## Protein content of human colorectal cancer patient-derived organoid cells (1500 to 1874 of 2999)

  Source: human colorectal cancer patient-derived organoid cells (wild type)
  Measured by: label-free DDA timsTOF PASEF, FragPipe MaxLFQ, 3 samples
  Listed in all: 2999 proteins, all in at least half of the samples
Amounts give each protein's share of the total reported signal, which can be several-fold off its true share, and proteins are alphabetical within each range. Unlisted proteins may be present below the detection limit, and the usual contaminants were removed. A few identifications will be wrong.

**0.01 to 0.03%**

| gene | accession |
| --- | --- |
| ABCC3 | O15438 |
| ABCF1 | Q8NE71 |
| ACAA1 | P09110 |
| ACAD9 | Q9H845 |
| ACOT2 | P49753 |
| ACSL1 | P33121 |
| AFDN | P55196 |
| AHNAK2 | Q8IVF2 |
| AIP | O00170 |
| ALDH1L2 | Q3SY69 |
| ALG1 | Q9BT22 |
| ANK3 | Q12955 |
| ANP32E | Q9BTT0 |
| AP2A1 | O95782 |
| AP2M1 | Q96CW1 |
| AP3D1 | O14617 |
| APOOL | Q6UXV4 |
| ARF4 | P18085 |
| ARFGAP3 | Q9NP61 |
| ARHGEF1 | Q92888 |
| ARL8B | Q9NVJ2 |
| ASNS | P08243 |
| ASS1 | P00966 |
| ATP2B1 | P20020 |
| ATP5MG | O75964 |
| ATP6V1B2 | P21281 |
| ATP6V1E1 | P36543 |
| ATXN2L | Q8WWM7 |
| ATXN3 | P54252 |
| B4GALT1 | P15291 |
| BACC1 | Q8IXM2 |
| BAZ2A | Q9UIF9 |
| BCAS2 | O75934 |
| BCAT2 | O15382 |
| BCKDHA | P12694 |
| BIN1 | O00499 |
| BLMH | Q13867 |
| BLOC1S4 | Q9NUP1 |
| BRIX1 | Q8TDN6 |
| C11orf54 | Q9H0W9 |
| CAPRIN1 | Q14444 |
| CASK | O14936 |
| CDC42BPB | Q9Y5S2 |
| CDK11B | P21127 |
| CETN2 | P41208 |
| CGN | Q9P2M7 |
| CHCHD5 | Q9BSY4 |
| CHID1 | Q9BWS9 |
| CHIT1 | Q13231 |
| COMMD9 | Q9P000 |
| COPS4 | Q9BT78 |
| COPS6 | Q7L5N1 |
| COTL1 | Q14019 |
| CPNE1 | Q99829 |
| CPSF1 | Q10570 |
| CPSF3 | Q9UKF6 |
| CPSF4 | O95639 |
| CPT2 | P23786 |
| CRAT | P43155 |
| CRYBG1 | Q9Y4K1 |
| CSDE1 | O75534 |
| CSNK2B | P67870 |
| CSTF1 | Q05048 |
| CTSA | P10619 |
| CUL3 | Q13618 |
| CUL4A | Q13619 |
| CYFIP2 | Q96F07 |
| DAG1 | Q14118 |
| DBN1 | Q16643 |
| DBNL | Q9UJU6 |
| DCTN1 | Q14203 |
| DDAH2 | O95865 |
| DDX18 | Q9NVP1 |
| DDX23 | Q9BUQ8 |
| DDX56 | Q9NY93 |
| DEK | P35659 |
| DHCR24 | Q15392 |
| DNAJA3 | Q96EY1 |
| DNAJB2 | P25686 |
| DNAJC10 | Q8IXB1 |
| DNAJC5 | Q9H3Z4 |
| DNAJC8 | O75937 |
| DOHH | Q9BU89 |
| DYNLT1 | P63172 |
| ECHDC1 | Q9NTX5 |
| EEA1 | Q15075 |
| EEF1E1 | O43324 |
| EHBP1 | Q8NDI1 |
| EHD1 | Q9H4M9 |
| EIF2A | Q9BY44 |
| EIF2B2 | P49770 |
| EIF2S2 | P20042 |
| EIF3D | O15371 |
| EIPR1 | Q53HC9 |
| ELOVL5 | Q9NYP7 |
| ELP2 | Q6IA86 |
| ELP3 | Q9H9T3 |
| EP300 | Q09472 |
| EPS15 | P42566 |
| ERAP1 | Q9NZ08 |
| ESYT1 | Q9BSJ8 |
| EXOC4 | Q96A65 |
| EXOSC2 | Q13868 |
| FAM50A | Q14320 |
| FMR1 | Q06787 |
| FN3K | Q9H479 |
| FOXK1 | P85037 |
| FXR1 | P51114 |
| GALNT2 | Q10471 |
| GALNT5 | Q7Z7M9 |
| GAR1 | Q9NY12 |
| GATD3B | A0A0B4J2D5 |
| GET3 | O43681 |
| GFM1 | Q96RP9 |
| GIGYF2 | Q6Y7W6 |
| GLA | P06280 |
| GLRX | P35754 |
| GLRX3 | O76003 |
| GLUL | P15104 |
| GMPPA | Q96IJ6 |
| GNAI2 | P04899 |
| GNAI3 | P08754 |
| GNE | Q9Y223 |
| GORASP2 | Q9H8Y8 |
| GPC4 | O75487 |
| GPHN | Q9NQX3 |
| GPX4 | P36969 |
| GRB2 | P62993 |
| GSTT1 | P30711 |
| GTF2F2 | P13984 |
| H1-4 | P10412 |
| HABP4 | Q5JVS0 |
| HAGH | Q16775 |
| HEBP1 | Q9NRV9 |
| HKDC1 | Q2TB90 |
| HOOK1 | Q9UJC3 |
| HP1BP3 | Q5SSJ5 |
| HSP90AA4P | Q58FG1 |
| HSPA4L | O95757 |
| HTATSF1 | O43719 |
| HUWE1 | Q7Z6Z7 |
| IDH3A | P50213 |
| IGFBP4 | P22692 |
| ILK | Q13418 |
| INPP4B | O15327 |
| ITPA | Q9BY32 |
| JPT1 | Q9UK76 |
| KDM1A | O60341 |
| KGD4 | P82909 |
| KIAA1671 | Q9BY89 |
| KLC1 | Q07866 |
| KPNA3 | O00505 |
| LACTB2 | Q53H82 |
| LAMB2 | P55268 |
| LARP7 | Q4G0J3 |
| LCK | P06239 |
| LEMD3 | Q9Y2U8 |
| LIMD1 | Q9UGP4 |
| LIMS1 | P48059 |
| LLGL2 | Q6P1M3 |
| LMCD1 | Q9NZU5 |
| LPCAT1 | Q8NF37 |
| LSM14B | Q9BX40 |
| LSS | P48449 |
| LUC7L3 | O95232 |
| LUZP1 | Q86V48 |
| LYAR | Q9NX58 |
| LYN | P07948 |
| MACF1 | Q9UPN3 |
| MAIP1 | Q8WWC4 |
| MAP3K20 | Q9NYL2 |
| MAP7 | Q14244 |
| MAT2B | Q9NZL9 |
| MECR | Q9BV79 |
| METAP1 | P53582 |
| MGAT5 | Q09328 |
| MGST2 | Q99735 |
| MIA3 | Q5JRA6 |
| MIPEP | Q99797 |
| MMAB | Q96EY8 |
| MORC2 | Q9Y6X9 |
| MRPL13 | Q9BYD1 |
| MRPL40 | Q9NQ50 |
| MRPL44 | Q9H9J2 |
| MRPS18B | Q9Y676 |
| MRPS22 | P82650 |
| MRPS31 | Q92665 |
| MSI2 | Q96DH6 |
| MSMO1 | Q15800 |
| MTA2 | O94776 |
| MTHFS | P49914 |
| MTREX | P42285 |
| MVD | P53602 |
| MVK | Q03426 |
| MYO1D | O94832 |
| MYO1E | Q12965 |
| MYO5B | Q9ULV0 |
| MYO6 | Q9UM54 |
| NAA50 | Q9GZZ1 |
| NAT10 | Q9H0A0 |
| NAXE | Q8NCW5 |
| NCOA5 | Q9HCD5 |
| NDRG1 | Q92597 |
| NDUFA10 | O95299 |
| NDUFA6 | P56556 |
| NDUFC2 | O95298 |
| NFKB1 | P19838 |
| NHP2 | Q9NX24 |
| NIF3L1 | Q9GZT8 |
| NIT2 | Q9NQR4 |
| NKRF | O15226 |
| NLN | Q9BYT8 |
| NMI | Q13287 |
| NOMO3 | P69849 |
| NOP10 | Q9NPE3 |
| NPC1 | O15118 |
| NSF | P46459 |
| NUCKS1 | Q9H1E3 |
| NUDT19 | A8MXV4 |
| NUP153 | P49790 |
| NUP205 | Q92621 |
| NUP37 | Q8NFH4 |
| NUP62 | P37198 |
| NUP93 | Q8N1F7 |
| NUP98 | P52948 |
| OGA | O60502 |
| OPA1 | O60313 |
| OSTF1 | Q92882 |
| PABPC4 | Q13310 |
| PABPN1 | Q86U42 |
| PAPSS2 | O95340 |
| PARVA | Q9NVD7 |
| PAWR | Q96IZ0 |
| PBDC1 | Q9BVG4 |
| PCID2 | Q5JVF3 |
| PDE6A | P16499 |
| PDIA5 | Q14554 |
| PDZD8 | Q8NEN9 |
| PELP1 | Q8IZL8 |
| PEPD | P12955 |
| PEX14 | O75381 |
| PGM3 | O95394 |
| PITPNA | Q00169 |
| PLAU | P00749 |
| PLBD2 | Q8NHP8 |
| PLCB3 | Q01970 |
| PLEKHA5 | Q9HAU0 |
| PLXNB2 | O15031 |
| PMPCB | O75439 |
| POLR1C | O15160 |
| PPIL3 | Q9H2H8 |
| PPM1B | O75688 |
| PPME1 | Q9Y570 |
| PPP1R7 | Q15435 |
| PPP2R5A | Q15172 |
| PPP6C | O00743 |
| PPP6R3 | Q5H9R7 |
| PRKAB1 | Q9Y478 |
| PRPS2 | P11908 |
| PSAP | P07602 |
| PSMA4 | P25789 |
| PSMD10 | O75832 |
| PSMD5 | Q16401 |
| PTBP3 | O95758 |
| PTPRM | P28827 |
| PTRHD1 | Q6GMV3 |
| RAB25 | P57735 |
| RABEP2 | Q9H5N1 |
| RAD21 | O60216 |
| RAD50 | Q92878 |
| RALA | P11233 |
| RALY | Q9UKM9 |
| RAP1A | P62834 |
| RAP1GDS1 | P52306 |
| RBM17 | Q96I25 |
| RBM22 | Q9NW64 |
| RCL1 | Q9Y2P8 |
| RDH11 | Q8TC12 |
| RECQL | P46063 |
| RIPK1 | Q13546 |
| RPL13 | P26373 |
| RPL18A | Q02543 |
| RPL36 | Q9Y3U8 |
| RPP30 | P78346 |
| RPS6KA3 | P51812 |
| S100A14 | Q9HCY8 |
| SACM1L | Q9NTJ5 |
| SCLY | Q96I15 |
| SDF2 | Q99470 |
| SDR16C5 | Q8N3Y7 |
| SEC23B | Q15437 |
| SEC63 | Q9UGP8 |
| SEH1L | Q96EE3 |
| SERPINB9 | P50453 |
| SFXN3 | Q9BWM7 |
| SH3BGRL | O75368 |
| SH3KBP1 | Q96B97 |
| SLC12A7 | Q9Y666 |
| SLC25A12 | O75746 |
| SLC9A6 | Q92581 |
| SLTM | Q9NWH9 |
| SMARCE1 | Q969G3 |
| SMS | P52788 |
| SMU1 | Q2TAY7 |
| SNW1 | Q13573 |
| SNX9 | Q9Y5X1 |
| SPAG9 | O60271 |
| SRP68 | Q9UHB9 |
| SSBP1 | Q04837 |
| STK24 | Q9Y6E0 |
| STK4 | Q13043 |
| STRN | O43815 |
| STXBP2 | Q15833 |
| STXBP3 | O00186 |
| SUGT1 | Q9Y2Z0 |
| SYAP1 | Q96A49 |
| SYNE2 | Q8WXH0 |
| SYNJ2BP | P57105 |
| TAX1BP3 | O14907 |
| TBCB | Q99426 |
| TCOF1 | Q13428 |
| TEX10 | Q9NXF1 |
| TFG | Q92734 |
| THEM6 | Q8WUY1 |
| THOC5 | Q13769 |
| THUMPD1 | Q9NXG2 |
| THUMPD3 | Q9BV44 |
| TIMM10 | P62072 |
| TIMM13 | Q9Y5L4 |
| TM9SF4 | Q92544 |
| TMEM263 | Q8WUH6 |
| TMEM70 | Q9BUB7 |
| TNKS1BP1 | Q9C0C2 |
| TRIAP1 | O43715 |
| TRIP4 | Q15650 |
| TSFM | P43897 |
| TSG101 | Q99816 |
| TTC1 | Q99614 |
| TTC19 | Q6DKK2 |
| TTC38 | Q5R3I4 |
| TUBA1C | Q9BQE3 |
| TUBG1 | P23258 |
| TWF2 | Q6IBS0 |
| TXLNA | P40222 |
| TXNRD2 | Q9NNW7 |
| UBE3A | Q05086 |
| UBE4A | Q14139 |
| UBR5 | O95071 |
| UBXN7 | O94888 |
| UCHL5 | Q9Y5K5 |
| UMPS | P11172 |
| USP11 | P51784 |
| USP39 | Q53GS9 |
| USP9X | Q93008 |
| UTP15 | Q8TED0 |
| UTRN | P46939 |
| VILL | O15195 |
| VPS13C | Q709C8 |
| VPS36 | Q86VN1 |
| WARS2 | Q9UGM6 |
| WASHC2C | Q9Y4E1 |
| WDFY1 | Q8IWB7 |
| WDR82 | Q6UXN9 |
| XPNPEP1 | Q9NQW7 |
| YAP1 | P46937 |
| YARS2 | Q9Y2Z4 |
| YLPM1 | P49750 |
| YTHDF2 | Q9Y5A9 |
| YTHDF3 | Q7Z739 |
| ZC3H8 | Q8N5P1 |
| ZC3HAV1L | Q96H79 |
| ZNF624 | Q9P2J8 |
| ZNRD2 | O60232 |
| ZW10 | O43264 |
| ZZEF1 | O43149 |